Title: Protein content of cultured Symbiodinium microadriaticum under low nutrients at 25 °C [1-218 of 656]

Symbiodinium microadriaticum is the dinoflagellate alga that lives inside reef-building corals and supplies them with photosynthate. Here the algae were grown in culture in artificial seawater with no added nitrogen or phosphate, at 25 °C on a 12 h light, 12 h dark cycle, and whole cells were analysed. Most proteins of this organism are named after their closest homologues in other species, so many annotations are approximate.

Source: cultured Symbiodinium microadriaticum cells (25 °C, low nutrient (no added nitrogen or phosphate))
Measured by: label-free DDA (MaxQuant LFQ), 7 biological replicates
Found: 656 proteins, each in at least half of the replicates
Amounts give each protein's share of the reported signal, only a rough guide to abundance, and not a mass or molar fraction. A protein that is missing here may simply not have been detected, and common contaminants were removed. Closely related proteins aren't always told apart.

rank	symbol	protein name	amount (%)	seen in
1	AK812_SmicGene23184	Uncharacterized protein	12	7/7
2	sPCP	Chloroplast soluble peridinin-chlorophyll a-binding protein	6.2	7/7
3	AK812_SmicGene38886	Glyceraldehyde-3-phosphate dehydrogenase, glycosomal	2.4	7/7
4	bPT2	Tubulin beta chain	2	7/7
5	AK812_SmicGene39393	Heat shock 70 kDa protein	1.8	7/7
6	MDH2	Malate dehydrogenase, mitochondrial	1.8	7/7
7	HSP90	Heat shock protein 90	1.4	7/7
8	FCPF	Fucoxanthin-chlorophyll a-c binding protein F, chloroplastic	1.1	7/7
9	dnaK2	Chaperone protein dnaK2	1	7/7
10	AK812_SmicGene14559	Elongation factor 1-alpha	1	7/7
11	psbV	Cytochrome c-550	1	7/7
12	AK812_SmicGene27085	Light-harvesting complex I LH38 protein	0.97	7/7
13	AK812_SmicGene34059	Tubulin alpha chain	0.97	7/7
14	AK812_SmicGene21599	14-3-3-like protein	0.94	7/7
15	PSBO	Oxygen-evolving enhancer protein 1, chloroplastic	0.93	7/7
16	CBWD5	COBW domain-containing protein 5	0.89	7/7
17	atpG	ATP synthase gamma chain	0.88	7/7
18	AK812_SmicGene41760	Uncharacterized protein	0.85	7/7
19	rbcL	Ribulose bisphosphate carboxylase	0.83	7/7
20	CHLP	Geranylgeranyl diphosphate reductase, chloroplastic	0.81	7/7
21	ACT1	Actin	0.8	7/7
22	Eno2	Gamma-enolase	0.74	7/7
23	FCPB	Fucoxanthin-chlorophyll a-c binding protein B, chloroplastic	0.72	7/7
24	AK812_SmicGene40831	Putative methyltransferase, chloroplastic	0.66	7/7
25	AK812_SmicGene40608	Caroteno-chlorophyll a-c-binding protein	0.62	7/7
26	Etfdh	Electron transfer flavoprotein-ubiquinone oxidoreductase, mitochondrial	0.61	7/7
27	GLRX5	Glutaredoxin-related protein 5, mitochondrial	0.58	7/7
28	psbU	Photosystem II 12 kDa extrinsic protein, chloroplastic	0.55	6/7
29	FCPA	Fucoxanthin-chlorophyll a-c binding protein A, chloroplastic	0.53	7/7
30	SPAC4G8.04	TBC domain-containing protein C4G8.04	0.53	7/7
31	acnB	Aconitate hydratase 2	0.52	7/7
32	psaL	Photosystem I reaction center subunit XI	0.51	7/7
33	ATP5A1	ATP synthase subunit alpha	0.48	7/7
34	PGK	Phosphoglycerate kinase	0.48	7/7
35	CUL1	Poly [ADP-ribose] polymerase	0.47	7/7
36	AK812_SmicGene20449	Uncharacterized protein	0.47	7/7
37	ehhadh	Peroxisomal bifunctional enzyme	0.47	7/7
38	AK812_SmicGene1681	Uncharacterized protein	0.46	7/7
39	PPC16	Phosphoenolpyruvate carboxylase, housekeeping isozyme	0.43	7/7
40	glnA3	Type-3 glutamine synthetase	0.42	7/7
41	rpl11a	60S ribosomal protein L11	0.42	7/7
42	Acly	ATP-citrate synthase	0.41	7/7
43	pckA	Phosphoenolpyruvate carboxykinase	0.39	7/7
44	BETAC-AD	Beta-adaptin-like protein C	0.38	7/7
45	vapA	V-type proton ATPase catalytic subunit A	0.38	7/7
46	AK812_SmicGene34561	PDZ domain-containing protein	0.38	7/7
47	GLN1	Glutamine synthetase	0.37	7/7
48	AK812_SmicGene4648	Photosystem II Psb31 protein domain-containing protein	0.36	7/7
49	NO66	Bifunctional lysine-specific demethylase and histidyl-hydroxylase NO66	0.36	7/7
50	AK812_SmicGene39795	ATP synthase subunit beta	0.36	7/7
51	ftsH	ATP-dependent zinc metalloprotease FtsH	0.36	7/7
52	AK812_SmicGene42263	Uncharacterized protein	0.35	7/7
53	petA	Apocytochrome f	0.35	7/7
54	CDC48	Cell division cycle protein 48-like	0.34	7/7
55	GAPC1	Glyceraldehyde-3-phosphate dehydrogenase, chloroplastic	0.33	7/7
56	AK812_SmicGene37089	Uncharacterized protein	0.33	7/7
57	osm1	Putative fumarate reductase	0.32	7/7
58	dnaK	Chaperone protein DnaK	0.32	7/7
59	AK812_SmicGene44755	Uncharacterized protein	0.31	7/7
60	psaD	Photosystem I reaction center subunit II	0.31	7/7
61	BIP5	Luminal-binding protein 5	0.31	7/7
62	AK812_SmicGene48312	Uncharacterized protein	0.31	7/7
63	crtA	Calreticulin	0.31	7/7
64	JNK	Stress-activated protein kinase JNK	0.3	7/7
65	AK812_SmicGene8196	Uncharacterized protein	0.29	7/7
66	AK812_SmicGene18274	Nucleotide-diphospho-sugar transferase domain-containing protein	0.29	7/7
67	SLC4A4	Electrogenic sodium bicarbonate cotransporter 1	0.28	7/7
68	Acaa1a	3-ketoacyl-CoA thiolase A, peroxisomal	0.28	7/7
69	AK812_SmicGene12371	Uncharacterized protein	0.28	6/7
70	AK812_SmicGene5743	Succinate--CoA ligase	0.28	7/7
71	CPN60-2	Chaperonin CPN60-2, mitochondrial	0.27	7/7
72	ppsA	Phosphoenolpyruvate synthase	0.26	7/7
73	AK812_SmicGene21148	Phytase-like domain-containing protein	0.26	7/7
74	ppdK	Pyruvate, phosphate dikinase	0.26	7/7
75	FCP	Fucoxanthin-chlorophyll a-c binding protein, chloroplastic	0.25	7/7
76	HCc2	Major basic nuclear protein 2	0.25	7/7
77	rpsA	30S ribosomal protein S1	0.25	7/7
78	AK812_SmicGene22840	AAA+ ATPase domain-containing protein	0.25	7/7
79	AK812_SmicGene46963	Endoplasmin-like	0.24	7/7
80	APX7	Putative L-ascorbate peroxidase 7, chloroplastic	0.23	7/7
81	tpi-1	Triosephosphate isomerase	0.23	7/7
82	Cyt-b5	Cytochrome b5	0.23	7/7
83	Actin	Actin	0.23	7/7
84	acpP	Acyl carrier protein	0.23	7/7
85	AK812_SmicGene40221	Uncharacterized protein	0.22	7/7
86	AGD14	Putative ADP-ribosylation factor GTPase-activating protein AGD14	0.22	7/7
87	AK812_SmicGene24564	Malate dehydrogenase 1, mitochondrial	0.21	7/7
88	AK812_SmicGene46463	Putative acyl-CoA-binding protein	0.21	7/7
89	AK812_SmicGene11126	Pentatricopeptide repeat-containing protein, chloroplastic	0.21	7/7
90	tmcA	tRNA(Met) cytidine acetyltransferase TmcA	0.21	7/7
91	Actophorin	Actophorin	0.21	7/7
92	CATSPER1	Cation channel sperm-associated protein 1	0.21	7/7
93	ATP5B	ATP synthase subunit beta, mitochondrial	0.21	7/7
94	Ankrd39	Ankyrin repeat domain-containing protein 39	0.21	7/7
95	AK812_SmicGene37659	Peridinin-chlorophyll a-binding protein, chloroplastic	0.2	7/7
96	CPN60II	Chaperonin CPN60-2, mitochondrial	0.2	7/7
97	AK812_SmicGene38222	Tic20 family protein	0.19	7/7
98	HPGDS	Hematopoietic prostaglandin D synthase	0.19	7/7
99	AK812_SmicGene8738	CSD domain-containing protein	0.19	7/7
100	icd	Isocitrate dehydrogenase	0.19	7/7
101	fba	Fructose-bisphosphate aldolase	0.18	7/7
102	AK812_SmicGene34457	Pentatricopeptide repeat-containing protein, mitochondrial	0.18	7/7
103	RPP25L	Ribonuclease P protein subunit p25-like protein	0.17	7/7
104	AK812_SmicGene7764	Uncharacterized protein	0.17	7/7
105	NFS1	Cysteine desulfurase, mitochondrial	0.17	7/7
106	XCP1	Xylem cysteine proteinase 1	0.17	7/7
107	TTN	Titin	0.17	7/7
108	ACP5	Tartrate-resistant acid phosphatase type 5	0.17	7/7
109	mtcA2	Carbonic anhydrase 2	0.17	7/7
110	glpV	Alpha-1,4 glucan phosphorylase	0.17	7/7
111	AK812_SmicGene31709	Potassium channel tetramerisation-type BTB domain-containing protein	0.17	7/7
112	AK812_SmicGene2813	Uncharacterized protein	0.17	6/7
113	Gp1ba	Platelet glycoprotein Ib alpha chain	0.16	7/7
114	sodA	Superoxide dismutase	0.16	7/7
115	mqo	Putative malate:quinone oxidoreductase	0.16	7/7
116	odh1	Octopine dehydrogenase	0.16	7/7
117	fbaA	Fructose-bisphosphate aldolase class 2	0.16	7/7
118	PRDX5	Peroxiredoxin-5, mitochondrial	0.16	7/7
119	AK812_SmicGene29836	Uncharacterized protein	0.16	7/7
120	AK812_SmicGene27469	Uncharacterized protein	0.16	7/7
121	exgA	Putative glucan 1,3-beta-glucosidase A	0.15	7/7
122	ddx6	Putative ATP-dependent RNA helicase ddx6	0.15	7/7
123	ARF	ADP-ribosylation factor	0.15	7/7
124	petC	Cytochrome b6-f complex iron-sulfur subunit, chloroplastic	0.15	7/7
125	fabB	3-oxoacyl-[acyl-carrier-protein] synthase 1	0.15	7/7
126	RACK1A	Guanine nucleotide binding protein beta subunit-like protein	0.15	7/7
127	eif4a3	Eukaryotic initiation factor 4A-III	0.15	7/7
128	dnaJ	Chaperone protein DnaJ	0.15	7/7
129	tuf1	Elongation factor Tu	0.15	7/7
130	AK812_SmicGene30202	Uncharacterized protein	0.15	7/7
131	AK812_SmicGene18248	Uncharacterized protein	0.14	7/7
132	AK812_SmicGene9717	40S ribosomal protein SA	0.14	7/7
133	AK812_SmicGene30450	Elongation factor 2	0.14	7/7
134	SBSN	Suprabasin	0.14	7/7
135	AK812_SmicGene4257	Uncharacterized protein	0.14	7/7
136	SMCaM1	Calmodulin	0.14	5/7
137	atp5D	ATP synthase subunit delta, mitochondrial	0.14	7/7
138	Parp1	NAD(+) ADP-ribosyltransferase	0.14	7/7
139	AK812_SmicGene40757	Putative sulfite oxidase, mitochondrial	0.14	7/7
140	tetA	Tetracycline resistance protein, class B	0.14	7/7
141	esrp1	Epithelial splicing regulatory protein 1	0.13	7/7
142	AK812_SmicGene29413	AAA+ ATPase domain-containing protein	0.13	7/7
143	HSD17B4	Peroxisomal multifunctional enzyme type 2	0.13	6/7
144	ACC1	Acetyl-CoA carboxylase	0.13	7/7
145	AK812_SmicGene15555	Uncharacterized protein	0.13	7/7
146	AK812_SmicGene1572	Uncharacterized protein	0.13	7/7
147	selenbp1	Selenium-binding protein 1	0.13	7/7
148	ENO	Enolase	0.13	7/7
149	AK812_SmicGene7958	Multifunctional fusion protein	0.13	7/7
150	SAMS2	S-adenosylmethionine synthase	0.13	7/7
151	AK812_SmicGene26099	Uncharacterized protein	0.13	7/7
152	pgk-1	Phosphoglycerate kinase	0.13	7/7
153	AK812_SmicGene19163	Putative V-type proton ATPase subunit d	0.13	7/7
154	AK812_SmicGene8197	Fungal lipase-like domain-containing protein	0.12	7/7
155	RPS12	40S ribosomal protein S12	0.12	7/7
156	cpr-5	Cathepsin B-like cysteine proteinase 5	0.12	6/7
157	Acaa1b	3-ketoacyl-CoA thiolase B, peroxisomal	0.12	7/7
158	LACS8	Long chain acyl-CoA synthetase 8	0.12	7/7
159	AK812_SmicGene11841	DUF6815 domain-containing protein	0.12	7/7
160	AK812_SmicGene11768	Uncharacterized protein	0.12	7/7
161	AK812_SmicGene35712	Putative glycosyltransferase	0.12	7/7
162	AK812_SmicGene35578	60S acidic ribosomal protein P1	0.12	6/7
163	UGP1	UTP--glucose-1-phosphate uridylyltransferase	0.12	7/7
164	arl3	ADP-ribosylation factor-like protein 3	0.12	7/7
165	NAMPT	Nicotinamide phosphoribosyltransferase	0.12	7/7
166	AK812_SmicGene1986	Protein CreA	0.12	7/7
167	AK812_SmicGene10544	Light-harvesting complex I LH38 protein	0.12	7/7
168	PEPM	Phosphoenolpyruvate phosphomutase	0.12	7/7
169	EIF4-A	Eukaryotic initiation factor 4A	0.12	7/7
170	AK812_SmicGene14819	C2H2-type domain-containing protein	0.12	4/7
171	AK812_SmicGene19847	Uncharacterized protein	0.12	7/7
172	CSY4	Citrate synthase	0.12	7/7
173	AK812_SmicGene8689	Uncharacterized protein	0.12	7/7
174	AK812_SmicGene24719	Putative sulfatase PB10D8.02c	0.12	7/7
175	ftsH2	V-type proton ATPase subunit a	0.11	7/7
176	AK812_SmicGene21146	Phytase-like domain-containing protein	0.11	7/7
177	CYB2	Cytochrome b2, mitochondrial	0.11	7/7
178	AK812_SmicGene24132	Uncharacterized protein	0.11	7/7
179	AK812_SmicGene10684	Pyrophosphate-energized vacuolar membrane proton pump	0.11	7/7
180	rpl12	50S ribosomal protein L12, chloroplastic	0.11	5/7
181	AK812_SmicGene28169	Uncharacterized protein	0.11	7/7
182	ABCC1	Multidrug resistance-associated protein 1	0.11	7/7
183	PAG	Pregnancy-associated glycoprotein	0.11	7/7
184	SAHH	Multifunctional fusion protein	0.1	7/7
185	Cnga4	Cyclic nucleotide-gated cation channel alpha-4	0.1	7/7
186	NAA25	N-alpha-acetyltransferase 25, NatB auxiliary subunit	0.1	7/7
187	NOP56	Nucleolar protein 56	0.1	7/7
188	ODA2	Peptidylprolyl isomerase	0.1	7/7
189	AK812_SmicGene36622	Putative membrane-associated 30 kDa protein, chloroplastic	0.1	7/7
190	AK812_SmicGene12987	Uncharacterized protein	0.1	7/7
191	AK812_SmicGene36620	Uncharacterized protein	0.1	7/7
192	PNO	Pyruvate dehydrogenase	0.1	7/7
193	PYK	Pyruvate kinase	0.1	7/7
194	serA	D-3-phosphoglycerate dehydrogenase	0.1	7/7
195	AK812_SmicGene12302	Pentatricopeptide repeat-containing protein, chloroplastic	0.1	7/7
196	Hyalin	Hyalin	0.099	7/7
197	AK812_SmicGene7386	PNPLA domain-containing protein	0.098	7/7
198	DRG2	Developmentally-regulated G-protein 2	0.098	7/7
199	gmd	GDP-mannose 4,6-dehydratase	0.097	7/7
200	Dld	Dihydrolipoyl dehydrogenase, mitochondrial	0.097	7/7
201	AK812_SmicGene7296	Putative methyltransferase WBSCR22-like	0.096	7/7
202	LCP2	Digestive cysteine proteinase 2	0.096	7/7
203	PFOR	Pyruvate dehydrogenase	0.096	7/7
204	RPL7D	60S ribosomal protein L7-4	0.096	7/7
205	psaE	Photosystem I reaction center subunit IV	0.095	7/7
206	AK812_SmicGene28603	Uncharacterized protein	0.094	7/7
207	PFP-ALPHA1	Pyrophosphate--fructose 6-phosphate 1-phosphotransferase subunit alpha 1	0.093	7/7
208	AK812_SmicGene38746	Uncharacterized protein	0.093	7/7
209	AK812_SmicGene35799	60S ribosomal protein L13-1	0.092	6/7
210	serC	Phosphoserine aminotransferase	0.092	7/7
211	AK812_SmicGene30580	Uncharacterized protein	0.092	6/7
212	Caltractin	Caltractin	0.089	6/7
213	U2AF65B	Splicing factor U2af large subunit B	0.089	7/7
214	AK812_SmicGene21844	Isocitrate lyase	0.087	7/7
215	AK812_SmicGene40844	Uncharacterized protein	0.086	7/7
216	AK812_SmicGene27863	Peridinin-chlorophyll a-binding protein, chloroplastic	0.082	7/7
217	GAS2	1,3-beta-glucanosyltransferase GAS2	0.081	7/7
218	MMDHI	Malate dehydrogenase, mitochondrial	0.081	7/7

Light-harvesting proteins make up much of the top of the list, including the soluble peridinin-chlorophyll a-binding protein and several fucoxanthin-chlorophyll a-c binding proteins, alongside photosystem II extrinsic proteins and Rubisco. Glycolytic enzymes, tubulins, actin, elongation factor 1-alpha and heat shock proteins (HSP70, HSP90, DnaK) also rank high, as expected for growing algal cells. The most abundant entry is an uncharacterized protein with no functional annotation. Values are each protein's share of the total measured protein signal, not absolute amounts.